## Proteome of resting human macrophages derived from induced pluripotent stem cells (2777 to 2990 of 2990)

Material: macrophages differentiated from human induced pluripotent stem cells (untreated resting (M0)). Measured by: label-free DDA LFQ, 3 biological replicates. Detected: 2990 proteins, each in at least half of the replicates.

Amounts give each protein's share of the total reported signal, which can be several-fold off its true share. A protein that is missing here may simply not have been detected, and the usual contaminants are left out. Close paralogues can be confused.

gene_name,protein_name,amount (ppm),found_in
UQCRH/UQCRHL,"Cytochrome b-c1 complex subunit 6, mitochondrial",8.1,3/3
UNC93B1,Protein unc-93 homolog B1,8.1,3/3
LRCH4,Leucine-rich repeat and calponin homology domain-containing protein 4,8.1,2/3
GALK2,N-acetylgalactosamine kinase,8.1,3/3
PARP14,Protein mono-ADP-ribosyltransferase PARP14,8.1,3/3
LARP7,La-related protein 7,8,3/3
ENOSF1,Mitochondrial enolase superfamily member 1,8,3/3
EPX,Eosinophil peroxidase,8,2/3
SARS2,"Serine--tRNA ligase, mitochondrial",8,2/3
DIP2B,Disco-interacting protein 2 homolog B,8,2/3
HCK,Tyrosine-protein kinase HCK,8,3/3
ERGIC3,Endoplasmic reticulum-Golgi intermediate compartment protein 3,7.9,3/3
SCAF4,SR-related and CTD-associated factor 4,7.9,3/3
EPG5,Ectopic P granules protein 5 homolog,7.8,2/3
CFAP20,Cilia- and flagella-associated protein 20,7.8,2/3
APOBEC3C,DNA dC->dU-editing enzyme APOBEC-3C,7.8,3/3
OSBPL1A,Oxysterol-binding protein-related protein 1,7.8,3/3
CD2BP2,CD2 antigen cytoplasmic tail-binding protein 2,7.8,3/3
RDH13,Retinol dehydrogenase 13,7.8,3/3
AAAS,Aladin,7.7,2/3
GTF2F1,General transcription factor IIF subunit 1,7.7,2/3
SCAF11,Protein SCAF11,7.7,3/3
POLR2I,DNA-directed RNA polymerase II subunit RPB9,7.7,3/3
HLA-E,"HLA class I histocompatibility antigen, alpha chain E",7.7,3/3
UBE2L6,Ubiquitin/ISG15-conjugating enzyme E2 L6,7.6,3/3
SH3GLB2,Endophilin-B2,7.6,2/3
GDE1,Glycerophosphodiester phosphodiesterase 1,7.6,3/3
BNIP2,BCL2/adenovirus E1B 19 kDa protein-interacting protein 2,7.5,3/3
ALG8,"Dolichyl pyrophosphate Glc1Man9GlcNAc2 alpha-1,3-glucosyltransferase",7.5,3/3
PODXL,Podocalyxin,7.5,2/3
BCKDHA,"2-oxoisovalerate dehydrogenase subunit alpha, mitochondrial",7.5,2/3
TBL1XR1/TBL1Y/TBL1X,F-box-like/WD repeat-containing protein TBL1XR1,7.4,2/3
PIK3CG,"Phosphatidylinositol 4,5-bisphosphate 3-kinase catalytic subunit gamma isoform",7.3,3/3
PTPN9,Tyrosine-protein phosphatase non-receptor type 9,7.3,2/3
HEATR1,HEAT repeat-containing protein 1,7.3,3/3
PLA2G4A,Cytosolic phospholipase A2,7.3,2/3
CHKB,Choline/ethanolamine kinase,7.3,2/3
PPP6R2,Serine/threonine-protein phosphatase 6 regulatory subunit 2,7.3,2/3
TMEM70,"Transmembrane protein 70, mitochondrial",7.2,2/3
SKIC3,Superkiller complex protein 3,7.2,2/3
MRTO4,mRNA turnover protein 4 homolog,7.2,2/3
HSPA14,Heat shock 70 kDa protein 14,7.2,2/3
STX18,Syntaxin-18,7.2,2/3
BCL10,B-cell lymphoma/leukemia 10,7.2,3/3
STARD3,StAR-related lipid transfer protein 3,7.2,2/3
DIAPH2,Protein diaphanous homolog 2,7.1,2/3
SCYL2,SCY1-like protein 2,7.1,2/3
SLC9A6,Sodium/hydrogen exchanger 6,7.1,3/3
MRI1,Methylthioribose-1-phosphate isomerase,7.1,2/3
IPO4,Importin-4,7.1,3/3
LAS1L,Ribosomal biogenesis protein LAS1L,7.1,2/3
SLFN5,Schlafen family member 5,7,2/3
TMED1,Transmembrane emp24 domain-containing protein 1,7,2/3
NFATC2,"Nuclear factor of activated T-cells, cytoplasmic 2",7,2/3
MMAA,"Methylmalonic aciduria type A protein, mitochondrial",7,3/3
PCYT2,Ethanolamine-phosphate cytidylyltransferase,7,3/3
SEPTIN3,Neuronal-specific septin-3,7,3/3
CHMP3,Charged multivesicular body protein 3,7,2/3
TBC1D4,TBC1 domain family member 4,7,2/3
CDK18,Cyclin-dependent kinase 18,6.9,3/3
MTRES1,Mitochondrial transcription rescue factor 1,6.9,2/3
LANCL1,Glutathione S-transferase LANCL1,6.9,2/3
HSD17B8,(3R)-3-hydroxyacyl-CoA dehydrogenase,6.9,3/3
WASHC2C,WASH complex subunit 2C,6.8,3/3
MEMO1,Protein MEMO1,6.8,2/3
TSPAN15,Tetraspanin-15,6.8,2/3
ASPSCR1,Tether containing UBX domain for GLUT4,6.8,3/3
UQCRB,Cytochrome b-c1 complex subunit 7,6.8,2/3
TAP1,Antigen peptide transporter 1,6.7,3/3
MFF,Mitochondrial fission factor,6.7,2/3
RRP1B,Ribosomal RNA processing protein 1 homolog B,6.6,2/3
ADD1,Alpha-adducin,6.6,2/3
MLYCD,"Malonyl-CoA decarboxylase, mitochondrial",6.6,2/3
BCCIP,BRCA2 and CDKN1A-interacting protein,6.6,2/3
EML3,Echinoderm microtubule-associated protein-like 3,6.5,2/3
PPP2R5D,Serine/threonine-protein phosphatase 2A 56 kDa regulatory subunit delta isoform,6.5,3/3
OAS1,2'-5'-oligoadenylate synthase 1,6.5,2/3
PIP4P1,"Type 1 phosphatidylinositol 4,5-bisphosphate 4-phosphatase",6.5,2/3
UBTD1/UBTD2,Ubiquitin domain-containing protein 1,6.4,3/3
H1-1,Histone H1.1,6.4,3/3
ERGIC2,Endoplasmic reticulum-Golgi intermediate compartment protein 2,6.4,3/3
SELENBP1,Methanethiol oxidase,6.3,2/3
SAFB2,Scaffold attachment factor B2,6.3,2/3
MBNL1,Muscleblind-like protein 1,6.3,2/3
RAB20,Ras-related protein Rab-20,6.3,2/3
ACOT8,Acyl-coenzyme A thioesterase 8,6.3,3/3
LARP4B,La-related protein 4B,6.3,2/3
NXN,Nucleoredoxin,6.2,3/3
SPTLC2,Serine palmitoyltransferase 2,6.2,3/3
ITGB3,Integrin beta-3,6.2,2/3
PRAMEF20,PRAME family member 20,6.2,2/3
BLOC1S5,Biogenesis of lysosome-related organelles complex 1 subunit 5,6.2,3/3
CD99,CD99 antigen,6.1,2/3
DOCK11,Dedicator of cytokinesis protein 11,6.1,2/3
RPAP3,RNA polymerase II-associated protein 3,6.1,2/3
EXOSC9,Exosome complex component RRP45,6,3/3
NR3C1,Glucocorticoid receptor,6,3/3
CHP1,Calcineurin B homologous protein 1,6,2/3
MRPS6,Small ribosomal subunit protein bS6m,6,3/3
HAT1,Histone acetyltransferase type B catalytic subunit,5.9,2/3
REPS1,RalBP1-associated Eps domain-containing protein 1,5.9,3/3
SGTB,Small glutamine-rich tetratricopeptide repeat-containing protein beta,5.9,2/3
ACADSB,"Short/branched chain specific acyl-CoA dehydrogenase, mitochondrial",5.8,2/3
NUP214,Nuclear pore complex protein Nup214,5.8,2/3
TIMM29,Mitochondrial import inner membrane translocase subunit Tim29,5.7,2/3
MRPS21,Small ribosomal subunit protein bS21m,5.7,2/3
NUB1,NEDD8 ultimate buster 1,5.7,2/3
PSMG1,Proteasome assembly chaperone 1,5.7,2/3
DCAF7,DDB1- and CUL4-associated factor 7,5.7,2/3
CMTM6,CKLF-like MARVEL transmembrane domain-containing protein 6,5.7,3/3
DMXL1,DmX-like protein 1,5.6,3/3
CYTH1,Cytohesin-1,5.6,2/3
AKAP13,A-kinase anchor protein 13,5.6,2/3
YY1,Transcriptional repressor protein YY1,5.5,2/3
MRPL14,Large ribosomal subunit protein uL14m,5.5,2/3
RASAL1,RasGAP-activating-like protein 1,5.5,2/3
NMD3,60S ribosomal export protein NMD3,5.5,2/3
MEF2D,Myocyte-specific enhancer factor 2D,5.5,2/3
TAB2,TGF-beta-activated kinase 1 and MAP3K7-binding protein 2,5.5,2/3
EPN1,Epsin-1,5.5,2/3
VPS50,Syndetin,5.4,2/3
DOCK5,Dedicator of cytokinesis protein 5,5.4,3/3
MILR1,Allergin-1,5.4,2/3
TUBGCP2,Gamma-tubulin complex component 2,5.4,2/3
TRAPPC8,Trafficking protein particle complex subunit 8,5.3,2/3
TOMM40L,Mitochondrial import receptor subunit TOM40B,5.2,2/3
OGFRL1,Opioid growth factor receptor-like protein 1,5.2,2/3
TOR1A,Torsin-1A,5.2,2/3
EXOC6,Exocyst complex component 6,5.1,2/3
TMX4,Thioredoxin-related transmembrane protein 4,5.1,2/3
GADD45GIP1,Large ribosomal subunit protein mL64,5,3/3
TAP2,Antigen peptide transporter 2,5,3/3
RRM2B,Ribonucleoside-diphosphate reductase subunit M2 B,5,2/3
MRM3,"rRNA methyltransferase 3, mitochondrial",4.9,2/3
SRR,Serine racemase,4.9,2/3
MFSD8,Major facilitator superfamily domain-containing protein 8,4.9,2/3
PLRG1,Pleiotropic regulator 1,4.9,2/3
DLGAP4,Disks large-associated protein 4,4.9,2/3
THUMPD1,THUMP domain-containing protein 1,4.9,2/3
ADGRE2,Adhesion G protein-coupled receptor E2,4.9,2/3
GSTM2,Glutathione S-transferase Mu 2,4.8,2/3
PPP2R5E,Serine/threonine-protein phosphatase 2A 56 kDa regulatory subunit epsilon isoform,4.8,2/3
PANK4,4'-phosphopantetheine phosphatase,4.8,2/3
WDR55,WD repeat-containing protein 55,4.8,3/3
FAR1,Fatty acyl-CoA reductase 1,4.7,2/3
PRPSAP1,Phosphoribosyl pyrophosphate synthase-associated protein 1,4.7,2/3
HSD17B14,L-fucose dehydrogenase,4.7,2/3
DNAJB2,DnaJ homolog subfamily B member 2,4.7,2/3
RBM15,RNA-binding protein 15,4.5,2/3
NFKB2,Nuclear factor NF-kappa-B p100 subunit,4.5,3/3
ASCC2,Activating signal cointegrator 1 complex subunit 2,4.5,2/3
GRAMD4,GRAM domain-containing protein 4,4.5,2/3
BCS1L,Mitochondrial chaperone BCS1,4.5,2/3
RIPK3,Receptor-interacting serine/threonine-protein kinase 3,4.4,2/3
SMG1,Serine/threonine-protein kinase SMG1,4.3,2/3
VIPAS39,Spermatogenesis-defective protein 39 homolog,4.3,2/3
BIRC6,Dual E2 ubiquitin-conjugating enzyme/E3 ubiquitin-protein ligase BIRC6,4.3,3/3
MCM3,DNA replication licensing factor MCM3,4.3,2/3
PPAN,Suppressor of SWI4 1 homolog,4.2,2/3
COLEC12,Collectin-12,4.2,2/3
RAVER1,Ribonucleoprotein PTB-binding 1,4.2,2/3
COMMD10,COMM domain-containing protein 10,4.2,2/3
CDK9,Cyclin-dependent kinase 9,4.2,2/3
ZPR1,Zinc finger protein ZPR1,4.1,3/3
EIF4G3,Eukaryotic translation initiation factor 4 gamma 3,4.1,2/3
CAB39L,Calcium-binding protein 39-like,4.1,2/3
RNASEL,2-5A-dependent ribonuclease,4.1,3/3
LACC1,Purine nucleoside phosphorylase LACC1,4,2/3
CTR9,RNA polymerase-associated protein CTR9 homolog,4,2/3
CRYBG1,Beta/gamma crystallin domain-containing protein 1,4,2/3
PSMB9,Proteasome subunit beta type-9,4,2/3
NCKIPSD,NCK-interacting protein with SH3 domain,4,2/3
TRAF6,TNF receptor-associated factor 6,4,2/3
ZZEF1,Zinc finger ZZ-type and EF-hand domain-containing protein 1,3.9,2/3
NTMT1,N-terminal Xaa-Pro-Lys N-methyltransferase 1,3.9,2/3
B4GALT1,"Beta-1,4-galactosyltransferase 1",3.9,2/3
SYMPK,Symplekin,3.9,2/3
IFIT3,Interferon-induced protein with tetratricopeptide repeats 3,3.8,2/3
SLC4A1AP,Kanadaptin,3.8,2/3
ULK3,Serine/threonine-protein kinase ULK3,3.8,2/3
NAT1,Arylamine N-acetyltransferase 1,3.7,2/3
SLC25A10,Mitochondrial dicarboxylate carrier,3.7,2/3
CTDP1,RNA polymerase II subunit A C-terminal domain phosphatase,3.7,2/3
NUBP1,Cytosolic Fe-S cluster assembly factor NUBP1,3.7,2/3
QRICH1,Transcriptional regulator QRICH1,3.7,2/3
ZNF622,Cytoplasmic 60S subunit biogenesis factor ZNF622,3.6,2/3
HACD2,Very-long-chain (3R)-3-hydroxyacyl-CoA dehydratase 2,3.6,3/3
POP1,Ribonucleases P/MRP protein subunit POP1,3.6,2/3
AIF1,Allograft inflammatory factor 1,3.5,2/3
CCDC9,Coiled-coil domain-containing protein 9,3.5,2/3
PSME3IP1,PSME3-interacting protein,3.5,2/3
ELP1,Elongator complex protein 1,3.3,3/3
RBM12B,RNA-binding protein 12B,3.3,2/3
SPR,Sepiapterin reductase,3.2,2/3
ANKH,Mineralization regulator ANKH,3.2,2/3
LPGAT1,Acyl-CoA:lysophosphatidylglycerol acyltransferase 1,3.1,2/3
PNPLA8,Calcium-independent phospholipase A2-gamma,3,2/3
SYAP1,Synapse-associated protein 1,2.9,2/3
ENPP4,Bis(5'-adenosyl)-triphosphatase ENPP4,2.9,2/3
B3GLCT,"Beta-1,3-glucosyltransferase",2.9,2/3
PTPMT1,Phosphatidylglycerophosphatase and protein-tyrosine phosphatase 1,2.8,2/3
DTNBP1,Dysbindin,2.6,2/3
PTPRO,Receptor-type tyrosine-protein phosphatase O,2.6,2/3
GCC2,GRIP and coiled-coil domain-containing protein 2,2.6,2/3
XPO5,Exportin-5,2.4,2/3
WDR33,pre-mRNA 3' end processing protein WDR33,2.3,2/3
AAR2,Protein AAR2 homolog,2.3,2/3
PARN,Poly(A)-specific ribonuclease PARN,2.3,3/3
TCP11L1,T-complex protein 11-like protein 1,2.2,2/3
CDC73,Parafibromin,2.1,2/3
PAPOLA/PAPOLB,Poly(A) polymerase alpha,2,2/3
CCDC51,Mitochondrial potassium channel,1.9,2/3
TPCN1,Two pore channel protein 1,1.5,2/3
PTPN2,Tyrosine-protein phosphatase non-receptor type 2,1.4,2/3